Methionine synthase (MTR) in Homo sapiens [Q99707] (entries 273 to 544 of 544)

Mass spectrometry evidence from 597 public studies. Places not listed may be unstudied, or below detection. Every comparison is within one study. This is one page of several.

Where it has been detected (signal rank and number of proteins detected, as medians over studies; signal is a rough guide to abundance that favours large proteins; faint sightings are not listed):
- LPS141 cells: #3300 of 6600 (1 study)
- GP2d cells: #3400 of 6700 (1 study)
- iPSC-derived cardiac cells: #3400 of 6800 (1 study)
- BT-20 cells: #3700 of 8100 (1 study)
- HCT116 cells: #3600 of 7400 (9 studies, middle half 3100 to 4400)
- HUVEC-CS cells: #3200 of 5900 (1 study)
- EBC-1 cells: #3500 of 7100 (1 study)
- Ishikawa cells: #3100 of 5400 (2 studies, 1800 to 4300)
- bronchial epithelial cells (Homo sapiens with Severe acute respiratory syndrome coronavirus 2): #3100 of 5400 (1 study)
- SK-OV-3 cells: #2900 of 4900 (2 studies, 2500 to 3300)
- bronchial epithelial cells: #3100 of 5500 (1 study)
- RCC4 cells: #3400 of 6300 (1 study)
- Mono-Mac-6 cells: #3300 of 6000 (1 study)
- NIH:OVCAR-3 cells: #3000 of 4900 (1 study)
- MRC-5 cells: #3200 of 5900 (1 study)
- LNCaP AI cells: #3500 of 6700 (1 study)
- NB4 cells: #3300 of 6000 (1 study)
- exocrine pancreas: #3200 of 5800 (2 studies, 3200 to 3300)
- ERα-CALUX cells: #2900 of 4700 (1 study)
- liver sinusoidal endothelial cells: #3500 of 6800 (1 study)
- RKO cells: #3600 of 7100 (4 studies, 2900 to 3800)
- OVCAR-3 cells: #4000 of 8700 (2 studies, 3600 to 4400)
- SEM cells: #3900 of 8100 (1 study)
- Kasumi-1 cells: #2900 of 4500 (3 studies, 2000 to 3000)
- MM.1S cells: #3600 of 6800 (5 studies, 1100 to 3900)
- Jurkat cells: #3600 of 6800 (11 studies, middle half 3000 to 4100)
- pericytes (Homo sapiens with Human immunodeficiency virus 1 with Severe acute respiratory syndrome coronavirus 2): #3500 of 6500 (1 study)
- colon organoids: #3200 of 5400 (2 studies, 2000 to 4400)
- dermal fibroblasts: #3300 of 5700 (4 studies, 2500 to 3500)
- Huh7 cells: #3800 of 7900 (6 studies, 2900 to 5300)
- OKF6/TERT1 cells: #2800 of 4100 (1 study)
- HMy2.C1R cells: #3900 of 7700 (1 study)
- diffuse intrinsic pontine glioma cells: #2800 of 4100 (1 study)
- SW480 cells: #4000 of 8200 (4 studies, 1800 to 5400)
- SET-2 cells: #3400 of 5900 (1 study)
- pancreatic islets: #3400 of 5800 (2 studies, 2900 to 3800)
- VL-17A cells: #3500 of 6100 (1 study)
- cervical squamous cell carcinoma cells: #3600 of 6300 (1 study)
- heart: #2900 of 4200 (1 study)
- adrenal gland: #3700 of 6900 (2 studies, 2600 to 4900)
- pancreatic stroma: #3300 of 5300 (1 study)
- cardiac organoids: #3700 of 6600 (1 study)
- T cells: #3000 of 4400 (1 study)
- bone marrow plasma cells: #3500 of 5900 (1 study)
- KYSE-270 cells: #4100 of 8300 (1 study)
- U-937 cells: #3500 of 6100 (4 studies, 2800 to 4400)
- pericytes (Homo sapiens with Severe acute respiratory syndrome coronavirus 2): #3600 of 6500 (1 study)
- liver spheroids: #3500 of 5900 (1 study)
- bronchial epithelial cells (Homo sapiens with Severe acute respiratory syndrome-related coronavirus): #3300 of 5400 (1 study)
- KG-1a cells: #3500 of 6000 (1 study)
- NCI-H1975 cells: #4000 of 7900 (1 study)
- MM6 cells: #3500 of 5900 (1 study)
- lung: #4500 of 9800 (2 studies, 4200 to 4900)
- kidney cortex: #3600 of 6200 (1 study)
- Huh7 cells (Homo sapiens with SARS coronavirus): #3700 of 6500 (1 study)
- myotubes: #3200 of 4800 (1 study)
- cultured cancer cells: #4200 of 8300 (1 study)
- BLM cells: #4100 of 7700 (1 study)
- SW620 cells: #3900 of 7000 (2 studies, 2900 to 4900)
- aortic smooth muscle cells: #3400 of 5300 (1 study)
- A549 cells: #4100 of 7700 (12 studies, middle half 2900 to 5000)
- prostate cancer cells: #4300 of 8400 (2 studies, 2700 to 5900)
- endothelial colony forming cells: #4300 of 8300 (1 study)
- breast tumor: #3600 of 5700 (2 studies, 3100 to 4000)
- colon cancer cells: #3700 of 6100 (1 study)
- double-positive cells: #3600 of 5800 (1 study)
- AsPC-1 cells: #3900 of 6700 (1 study)
- exocrine pancreas parenchyma: #3600 of 5900 (1 study)
- HEK293T cells (Homo sapiens with Severe acute respiratory syndrome coronavirus 2): #3400 of 5200 (1 study)
- prostate cancer organoids: #4000 of 7100 (1 study)
- MEG-01 cells: #4100 of 7300 (2 studies, 3600 to 4500)
- KMS-34 cells: #3300 of 4700 (1 study)
- TEX cells: #3900 of 6800 (1 study)
- HPAC cells: #3700 of 6100 (1 study)
- monocyte-derived macrophages: #3600 of 5800 (3 studies, 3300 to 3900)
- ovarian clear cell carcinoma cells: #3800 of 6100 (1 study)
- PEO1 cells: #3800 of 6300 (1 study)
- Huh7 cells (Homo sapiens with Severe acute respiratory syndrome coronavirus 2): #4200 of 7600 (1 study)
- pancreas: #3900 of 6400 (2 studies, 3300 to 4400)
- pleura: #3600 of 5500 (1 study)
- MCF-7 cells: #4100 of 6900 (15 studies, middle half 2600 to 4600)
- HepG2 cells: #4400 of 7900 (10 studies, middle half 3300 to 5200)
- MV4-11 cells: #4200 of 7000 (4 studies, 3500 to 4800)
- LP-1 cells: #4500 of 8100 (1 study)
- HEL cells: #3700 of 5500 (1 study)
- PANC-1 cells: #4400 of 7800 (3 studies, 2400 to 4800)
- transplanted colon organoids: #4200 of 6700 (1 study)
- DU145 cells: #4000 of 6200 (2 studies, 3800 to 4200)
- H1299 cells: #4400 of 7500 (2 studies, 4200 to 4700)
- U-87 MG cells: #4500 of 7900 (2 studies, 4100 to 5000)
- interventricular septum: #3800 of 5400 (1 study)
- prefrontal cortex: #4700 of 8500 (1 study)
- microglia: #4400 of 7200 (1 study)
- RS4;11 cells: #3900 of 5800 (1 study)
- neurons: #3900 of 5800 (1 study)
- BE(2)-C cells: #4500 of 7400 (1 study)
- OV231 cells: #4400 of 7200 (1 study)
- peripheral blood mononuclear cells: #4100 of 6300 (1 study)
- A2780 cells: #4500 of 7300 (3 studies, 3200 to 4800)
- thoracic aorta: #4300 of 6800 (1 study)
- LNCaP cells: #4300 of 6700 (3 studies, 4200 to 4700)
- CD34+ hematopoietic stem/progenitor cells: #4400 of 7000 (1 study)
- patient-derived tumoroids: #4300 of 6600 (1 study)
- SW1463 cells: #4900 of 8600 (1 study)
- U1 cells (Homo sapiens with Human immunodeficiency virus 1): #4300 of 6400 (1 study)
- differentiated neural progenitor cells: #4100 of 5900 (1 study)
- skin tumor: #4300 of 6500 (1 study)
- MCF7 and T47D cells: #4600 of 7400 (1 study)
- NCI-H660 cells: #5200 of 9500 (1 study)
- pancreatic neuroendocrine neoplasm: #4500 of 7000 (1 study)
- SaOS-2 cells: #4500 of 7000 (1 study)
- A431 cells: #4800 of 7900 (1 study)
- NCI-H2030 cells: #4900 of 7900 (1 study)
- iPSC-derived macrophages: #4600 of 7200 (2 studies, 3000 to 6200)
- iPSC-derived midbrain dopaminergic neurons: #4500 of 6800 (2 studies, 4400 to 4600)
- SKOV3-IP1 cells: #4400 of 6300 (1 study)
- iPSC-derived dopaminergic neurons: #5200 of 8800 (1 study)
- iPSC-derived endothelial cells: #4600 of 6700 (1 study)
- organotypic epidermis: #4600 of 6700 (1 study)
- colorectal tumor: #5600 of 10000 (1 study)
- medulloblastoma: #5200 of 7700 (2 studies, 4900 to 5400)
- mobilized peripheral blood CD34+ cells: #5400 of 8300 (1 study)
- COR-L24 cells: #5600 of 8500 (1 study)
- medulloblastoma tumor: #5500 of 8300 (1 study)
- PSN1 cells: #5700 of 8900 (1 study)
- A549 cells (Homo sapiens with Influenza A virus): #6000 of 8600 (1 study)

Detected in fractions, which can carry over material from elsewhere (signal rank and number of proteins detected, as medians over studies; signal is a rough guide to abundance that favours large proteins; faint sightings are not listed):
- fibroblasts, cytosol (Homo sapiens with Murine respirovirus): #390 of 5900 (1 study)
- fibroblasts, cytosol: #400 of 6100 (1 study)
- HEK293F cells, cytoplasm: #1000 of 5700 (1 study)
- HEK293T cells, microsomes: #1900 of 6400 (1 study)

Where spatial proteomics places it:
- cytosol: U2OS cells, Flp-In 293 cells, HEK293 cells, SGBS adipocytes, SGBS preadipocytes, CFBE41o- cells

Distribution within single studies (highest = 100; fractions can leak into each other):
- kidney cancer cell lines 100, soft tissue cancer cell lines 72, pleura cancer cell lines 70, haematopoietic and lymphoid cancer cell lines 67, down to upper aerodigestive tract cancer cell lines 39
- induced pluripotent stem cells 100, HT-29 cells 90, RKO cells 50
- UT-7 cells 100, OCI-AML2 cells 85, SKM-1 cells 74, KG-1 cells 60, down to HEL92.1.7 cells 12
- SK-MEL-1 cells 100, SH-4 cells 52, SK-MEL-3 cells 38, RPMI-7951 cells 35, down to A375 cells 32
- TT cells 100, KYSE-270 cells 53, COR-L24 cells 26, SU.86.86 cells 4
- HEK293T cells 100, SK-N-AS cells 80, Jurkat cells 53, CAL-33 cells 24
- HEK293T cells 100, RPE1 cells 60, U2OS cells 37, HCT116 cells 28
- SNU-182 cells 100, HuH-6 cells 88, Hep3B cells 82, PH5CH hepatocytes 81, down to PLC/PRF/5 cells 35
- SK-MEL-147 cells 100, SK-MEL-2 cells 76, Jurkat cells 75, LPS141 cells 72, down to NCI-H2030 cells 41
- MIA PaCa-2 cells 100, PANC-1 cells 78, SW1990 cells 51, HPAC cells 34, down to Panc 10.05 cells 9
- SNU-182 cells 100, PH5CH-LTm cells 91, Huh-6 cells 88, Hep3B cells 82, down to PLC/PRF/5 cells 35
- ES-2 cells 100, JHOC-5 cells 97, KURAMOCHI cells 63, SK-OV-3 cells 61, down to CaOV3 cells 23
- fractions of neural stem cells: cytosol 100, whole 93, nucleus 40
- fractions of HEK293T cells: whole 100, microsomes 60, REEP5-positive ER membrane vesicles 51

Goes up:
- human ASC/TERT1 adipose-derived mesenchymal stem cells carrying an empty vector | osteogenic induction for 14 days vs growth medium (day 0), mock control cells | 2.5× (n=3)
- human ASC/TERT1 adipose-derived mesenchymal stem cells carrying a control shRNA vector | osteogenic induction for 14 days vs growth medium (day 0), control shRNA cells | 2.5× (n=3)
- primary B cells isolated from human peripheral blood and cultured | EBV infection (2 days) vs uninfected | 1.6× (n=3)
- primary B cells isolated from human peripheral blood and cultured | EBV infection (4 days) vs uninfected | 1.7× (n=3)
- primary B cells isolated from human peripheral blood and cultured | EBV infection (7 days) vs uninfected | 1.6× (n=3)
- primary B cells isolated from human peripheral blood and cultured | EBV infection (14 days) vs uninfected | 1.7× (n=3)
- primary B cells isolated from human peripheral blood and cultured | EBV infection (28 days) vs uninfected | 1.8× (n=3)
- human Calu-3 cells | SARS-CoV-2 infection (24 h) vs mock | 1.3× (n=3)
- human HCCLM3 hepatocellular carcinoma cells | TGFB1 (10 ng/mL, 48 h) vs untreated | 1.9× (n=3)
- human Flp-In T-REx HEK293 cells inducibly expressing V5-FLAG-tagged GCase or empty vector | E326K GCase overexpression vs empty vector | 1.3× (n=2)
- human HEK293 cells | FLAG-UPF3A overexpression vs wild type | 1.8× (n=4)
- human HEK293 Flp-In T-REx cells | ATP5MG-tFT expression vs no fusion protein | quantified only in ATP5MG-tFT (n=4)
- human HEK293T cells | cysteine-free medium vs complete medium (24 h) | 1.6× (n=4)
- human HEK293T cells | MG132 vs DMSO in complete medium | 2.5× (n=4)
- human HEK293T cells | MG132 vs DMSO in cysteine-free medium | 2.3× (n=4)
- hepatic progenitor cells (day 9 of differentiation) derived from human embryonic stem cells | HNF4A DNA-binding domain deletion vs wild type, at day 9 | 2.2× (n=4)
- small extracellular vesicles from the supernatant of human iPSC-derived astrocytes | TNFα and IL-1β stimulation (14 days) vs unstimulated | 2× (n=5)
- human KOLF2.1J iPSCs differentiated into neurons in culture | day 3 of neuronal differentiation vs undifferentiated iPSCs | 1.6× (n=5)
- formalin-fixed paraffin-embedded liver tissue from patients with hepatocellular carcinoma | lymphocyte-rich hepatocellular carcinoma vs adjacent normal tissue | 2.2× (n=13)
- human MCF10A cells | TGF-β1 (10 days) vs untreated | 1.5× (n=2)
- human MCF-7 breast cancer cells FACS-sorted from 3D spheroids | co-culture with neural progenitor cells vs spheroids alone | 1.4× (n=4)
- human high-grade serous ovarian cancer cells | BCL2 inhibitor (72 h) vs DMSO | 2.5× (n=3)
- human RWPE-1 benign prostate epithelial cells | KSFM vs MEM culture medium in RWPE-1 cells | 1.6× (n=3)
- human naive pluripotent stem cells differentiated in 2D culture toward trophectoderm | 2% DMSO vs N2B27 medium without DMSO | 1.6×
- human U937 promonocytic cells | prostratin vs untreated | 1.3× (n=3)

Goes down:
- human 1BR3-hTERT immortalized fibroblasts | 6 Gy irradiation (48 h) vs untreated, in PBRM1 knockout cells | 1.5× (n=2)
- human A1847 ovarian cancer cells | dBET6-resistant vs parental | 1.5× (n=4)
- human A549 cells | influenza A virus infection (18 h) vs mock | 1.8× (n=3)
- human A549-ACE2 cells | SARS-CoV-2 infection (24 h) vs mock | 4.8× (n=4)
- human acute myeloid leukaemia cells | TGS1 knockdown vs control shRNA | 1.6× (n=3)
- cultured human cells | covalent PIN1 inhibitor CL41 vs DMSO | 1.7× (n=2)
- cultured human cells | covalent PIN1 inhibitor CL71 vs DMSO | 1.5× (n=2)
- human neocortex-derived neuroepithelial stem cell cultures | 60 days of differentiation vs undifferentiated stem cells | 1.5× (n=3)
- laser-microdissected epithelial cells from human fallopian tube lesions and high-grade serous carcinoma | invasive carcinoma vs FOXJ1-negative epithelium | 1.6× (n=6)
- human gingival fibroblasts cultured in vitro | HSV-1 infection 36 h vs 0 h | 1.8× (n=3)
- human gingival fibroblasts cultured in vitro | HSV-1 infection 48 h vs 0 h | 1.6× (n=3)
- human gingival fibroblasts cultured in vitro | HSV-1 infection 72 h vs 0 h | 1.7× (n=3)
- human HCT-116 colon cancer cells | CB039 (24 h) vs DMSO | 1.6× (n=4)
- human HEK293 cells | BI03058451 (1 µM, 24 h) vs DMSO | 1.7× (n=3)
- human HEK293 cells | cycloheximide (100 µg/ml, 24 h) vs DMSO | 1.7× (n=3)
- human HEK293 cells | CC-885 (1 µM, 24 h) vs DMSO | 1.6× (n=3)
- human HEK293 wild-type cells | hypoxia (1% O2, 1 week) vs normoxia (21% O2) | 1.6× (n=3)
- human HEK293T cells | chronic heat stress 39 °C for 1 day vs 37 °C, Hsp90α knockout | 1.6× (n=3)
- human HEK293T cells | chronic heat stress 39 °C for 1 day vs 37 °C, Hsp90β knockout | 1.6× (n=3)
- human HEK293T cells | DMAC1 knockout vs wild type | 2.6× (n=3)
- human HFFF-TERT telomerase-immortalised foreskin fibroblasts | MVA infection (12 h) vs mock-infected | 1.3× (n=2)
- human HFFF-TERT telomerase-immortalised foreskin fibroblasts | MVA infection (18 h) vs mock-infected | 1.6× (n=2)
- human HFFF-TERT telomerase-immortalised foreskin fibroblasts | MVA infection with cytosine arabinoside (18 h) vs mock-infected | 1.5× (n=2)
- human HL-60 acute myeloid leukemia cells | venetoclax-azacitidine resistant subline vs parental | 1.8× (n=4)
- human HMC3 microglial cells | narciclasine (24 h) vs DMSO | 2.2× (n=3)
- proliferative early-passage human IMR90 lung fibroblasts | DMAG-17 (3 days) vs untreated | 2× (n=3)
- proliferative early-passage human IMR90 lung fibroblasts | serum starvation (0.01% FBS, 1 day) vs complete medium | 1.5× (n=3)
- induced hepatocytes differentiated from human iPSCs in culture vs human induced pluripotent stem cells | induced hepatocytes vs iPSCs, both control | 2.4× (n=5)
- H9 human embryonic stem cells differentiating into induced neurons by NGN2 induction | day 10 vs day 0 of neuronal differentiation | 1.3× (n=2)
- H9 human embryonic stem cells differentiating into induced neurons by NGN2 induction | day 12 vs day 0 of neuronal differentiation | 1.5× (n=2)
- human KOLF2.1J iPSCs differentiated into neurons in culture | day 7 of neuronal differentiation vs undifferentiated iPSCs | 1.5× (n=5)
- human Ff-I01 iPSCs differentiated into hepatocyte-like cells in 2D culture | day 4 of differentiation vs day 0 iPSCs | 2.5× (n=2)
- human Ff-I01 iPSCs differentiated into hepatocyte-like cells in 2D culture | day 7 of differentiation vs day 0 iPSCs | 4.1× (n=3)
- human Ff-I01 iPSCs differentiated into hepatocyte-like cells in 2D culture | day 9 of differentiation vs day 0 iPSCs | 3.2× (n=3)
- human Ff-I01 iPSCs differentiated into hepatocyte-like cells in 2D culture | day 11 of differentiation vs day 0 iPSCs | 3.6× (n=3); this study has 3 more such comparisons
- human K029A melanoma cells | chronic BRAF-inhibitor resistant vs parental, both DMSO-treated | 1.3× (n=3)
- human K562 cells | 10-fold excess cysteine vs complete medium (24 h) | 2× (n=4)
- human LNCaP cells grown in charcoal-stripped serum medium | 10 nM R1881 vs ethanol vehicle | 1.7× (n=3)
- human MCF7 breast cancer cells | tamoxifen-resistant (TAMR) vs parental, both serum-starved and unstimulated | 2.9× (n=3)
- human MD55A3 melanoma cells | IFNγ (250 U/ml, 48 h) vs untreated | 4× (n=2)
- human MO3.13 oligodendroglial cell line | PMA (96 h) vs untreated | 1.6× (n=3)
- human MOLM-14 acute myeloid leukemia cells | 100 nM crenolanib vs DMSO control | 1.3× (n=3)
- human NB1 neuroblastoma cells | ALKAL2 with lorlatinib vs ALKAL2 alone, 24 h | 1.3× (n=2)
- pancreatic cells differentiated in vitro from human embryonic stem cell line HUES8 | day 59 duct-like organoids vs day 13 pancreatic progenitors | 1.6× (n=3)
- human PaTu-8902 pancreatic cancer cells | 5 uM brequinar (24 h) vs DMSO | 1.6× (n=3)
- human PaTu-8902 pancreatic cancer cells | 500 nM brequinar (7 days) vs DMSO | 1.9× (n=3)
- human PaTu-8902 pancreatic cancer cells | 5 uM brequinar (7 days) vs DMSO | 2× (n=3)
- human PaTu-8988T pancreatic cancer cells | 5 uM brequinar (24 h) vs DMSO | 1.3× (n=3)
- human ReNcell neural stem cells differentiated into neurons | day 3 vs day 0 of neuronal induction, 2D culture | 1.3× (n=2)
- human SEM B-cell acute lymphoblastic leukemia cells carrying an auxin-inducible degron on CTCF | CTCF degradation by IAA (24 h) vs untreated | 1.3× (n=3)
- human SEM B-cell acute lymphoblastic leukemia cells carrying an auxin-inducible degron on CTCF | CTCF degradation by IAA (48 h) vs untreated | 1.3× (n=3)
- human SH-SY5Y neuroblastoma cells | differentiated vs undifferentiated, wild type | 1.6× (n=3)
- human SH-SY5Y neuroblastoma cells | retinoic acid then retinoic acid plus TPA in 10% FBS for 6 days vs undifferentiated | 2.2× (n=3)
- human SH-SY5Y neuroblastoma cells | retinoic acid then retinoic acid plus TPA in 3% FBS for 6 days vs undifferentiated | 1.7× (n=3)
- human SKOV3-IP1 ovarian cancer cells | 500 nM decitabine vs untreated | 1.5× (n=3)
- human SU-DHL-6 diffuse large B cell lymphoma cells | EZH2 inhibitor vs DMSO | 1.8× (n=4)
- patient-derived SU-DIPGXIII diffuse midline glioma cells | FB23-2 (8 µM, 24 h) vs DMSO | quantified only in DMSO control (n=3)
- human SW1222 colorectal cancer cells | acidic pH 6.4 vs pH 7.4, both in hypoxia | 2.6× (n=3)
- PMA-differentiated human THP-1 macrophages vs human THP-1 cells | PMA-differentiated M0 macrophages vs undifferentiated THP-1 monocytes | 1.9× (n=3)
- human U251 glioblastoma cells under continuous temozolomide treatment | temozolomide for 6 days vs untreated | 1.5× (n=5)

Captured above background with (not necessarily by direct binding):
- anti-FLAG pull-downs from human 293FT cells | FLAG-SPSB1 pull-down vs empty vector pull-down | quantified only in SPSB1 bait (n=4)
- streptavidin pull-downs of biotinylated proteins from human cells with doxycycline-inducible TurboID fusions | RAF1 K375M-TurboID vs GFP-TurboID, both in full medium | 2.2× (n=3)
- streptavidin pull-downs of biotinylated proteins from human cells with doxycycline-inducible TurboID fusions | RAF1 K375M-TurboID vs GFP-TurboID, both serum starved for 20 h | 2× (n=3)
- streptavidin pull-downs of biotinylated proteins from human cells with doxycycline-inducible TurboID fusions | RAF1 K375M-TurboID vs GFP-TurboID, both amino acid starved for 30 min | 2.1× (n=3)
- streptavidin pull-downs of biotinylated proteins from human cells with doxycycline-inducible TurboID fusions | RAF1 catalytic domain-TurboID vs GFP-TurboID, both in full medium | 3× (n=3); this study has 2 more such comparisons
- streptavidin pull-downs of BioID-labelled proteins from human Flp-In T-REx 293 cells | PIH1D1 BioID vs EGFP BioID, with FBS | 2.2× (n=3)
- streptavidin pull-downs of biotinylated proteins from human HEK293 DPP9 knockout Flp-In T-REx cells | HA-miniTurboID-DPP9 pull-down vs DPP9 knockout cells without bait | quantified only in mTB-DPP9 bait (n=3)
- streptavidin pull-downs of biotinylated proteins from human HEK293 DPP9 knockout Flp-In T-REx cells | HA-miniTurboID-DPP9 S730A pull-down vs cells without bait, both with thapsigargin | quantified only in mTB-DPP9 S730A bait (n=2)
- Strep affinity pull-downs from human HEK293T cells | TwinStrep-AMPK alpha1 pull-down vs vector control pull-down | 6.4× (n=3)
- streptavidin pull-downs from human HEK293T cells transiently expressing BirA* fusion proteins | BirA*-LSD1 pull-down vs BirA*-NLS | 5.1× (n=3)
- streptavidin pull-downs from human HEK293T cells transiently expressing BirA* fusion proteins | BirA*-PHF21A pull-down vs BirA*-NLS | 8× (n=3)
- anti-GFP pull-downs from human HEK293T cells transiently expressing GFP-fusion proteins | GFP-TRIB3 pull-down vs GFP alone | quantified only in TRIB3 WT (n=3)
- anti-GFP pull-downs from human HEK293T cells transiently expressing GFP-fusion proteins | GFP-TRIB3 N-terminal deletion pull-down vs GFP alone | quantified only in TRIB3 dN (n=3)
- anti-GFP pull-downs from human HEK293T cells transiently expressing GFP-fusion proteins | GFP-TRIB3 C-terminal deletion pull-down vs GFP alone | quantified only in TRIB3 dC (n=3)
- anti-EGFP pull-downs from human HEK293T cells | EGFP-SEPT6 with RID-CA pull-down vs empty vector control | quantified only in SEPT6 + RID-CA (n=3)
- streptavidin pull-downs of biotinylated proteins from human HEK-293T cells transduced with lentiviral constructs | TurboID::SQSTM1 pull-down vs TurboID alone | 4.2× (n=4)
- BioID2 streptavidin pull-downs from human HEK293T cells | BioID2-LRRK2 pull-down vs BioID2 tag alone | 3.8× (n=9)
- anti-FLAG pull-downs from human HEK293T cells | FLAG-USP19 pull-down vs FLAG-MXRA8 pull-down | 2.6× (n=4)
- streptavidin pull-downs from methanol-fixed human HEK293T cells expressing profilin 1 variants, labelled in trans with antibody-APEX2 | SunTag-tagged PFN1 C71G vs untagged PFN1 C71G | 2.6× (n=3)
- streptavidin pull-downs from methanol-fixed human HEK293T cells expressing profilin 1 variants, labelled in trans with antibody-APEX2 | SunTag-tagged PFN1 M114T vs untagged PFN1 M114T | 3.5× (n=3)
- streptavidin pull-downs from methanol-fixed human HEK293T cells expressing profilin 1 variants, labelled in trans with antibody-APEX2 | SunTag-tagged PFN1 G118V vs untagged PFN1 G118V | 7.1× (n=3)
- anti-GFP pull-downs from human HEK293T cells transfected with GFP constructs | BBS6-GFP pull-down vs GFP alone | quantified only in BBS6 bait (n=4)
- anti-FLAG pull-downs from human HEK293T cells | NUDT5-3xFlag pull-down vs untagged control pull-down | 3.5× (n=3, technical repeats)
- anti-FLAG pull-downs from human HEK293T cells | NUDT5 Y74F-3xFlag pull-down vs untagged control pull-down | 3.2× (n=3, technical repeats)
- anti-HA pull-downs from human HepG2-NTCP cells transfected with empty vector or HA-tagged hepatitis B virus core protein | HBc-HA pull-down vs empty vector control pull-down | quantified only in HBc-HA (n=3)
- RNA-binding protein pull-downs from human Jurkat T cells co-incubated with EVs from RBE cells | EV RNA-tagged pull-down vs control, 3 h co-incubation | quantified only in EV RNA 3 h (n=3)
- RNA-binding protein pull-downs from human Jurkat T cells co-incubated with EVs from RBE cells | EV RNA-tagged pull-down vs control, 5 h co-incubation | quantified only in EV RNA 5 h (n=3)

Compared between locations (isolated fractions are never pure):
- Homo sapiens CD4+ T cells | nucleus vs cytosol, resting cells | 4.6× lower (n=3)
- Homo sapiens CD4+ T cells | membrane/organelle fraction vs cytosol, resting cells | 3.5× lower (n=3)
- laser-microdissected epithelial cells from human fallopian tube lesions and high-grade serous carcinoma | FOXJ1-positive vs FOXJ1-negative epithelium | 1.5× lower (n=25)
- Homo sapiens HEK293F cells | nuclear fraction vs cytoplasmic fraction | 7.3× lower (n=4)
- human HEK293T cells expressing cleavable epitope-tagged REEP5 | microsomes vs cell lysate | 1.7× lower (n=3)
- human HEK293T cells expressing cleavable epitope-tagged SEC61b | microsomes vs cell lysate | 1.5× lower (n=3)
- Homo sapiens | HepG2 cells vs PH5CH hepatocytes | 1.8× lower (n=3)
- Homo sapiens | KURAMOCHI vs OVSAHO cells | 2.1× higher (n=6)
- Homo sapiens | KURAMOCHI vs CAOV3 cells | 2.6× higher (n=6)
- human neural stem cells | nucleus vs whole cell input | 2.2× lower (n=4)
- human neural stem cells | nucleus vs cytosol | 2.5× lower (n=4)
- Homo sapiens | hSYN1::dTomato+ neurons vs SOX2::EGFP+ progenitors at day 40 | 1.6× lower (n=3)
- Homo sapiens | hSYN1::dTomato+ neurons vs SOX2::EGFP+ progenitors at day 60 | 1.6× lower (n=3)
- Homo sapiens | RKO cells vs iPSCs | 2× lower (n=3)

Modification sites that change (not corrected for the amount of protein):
- K525 acetylation (Q99707): human HAP1 cells | HDAC3 knockout with catalytically inactive HDAC3 vs wild type | 1.5× lower (n=3)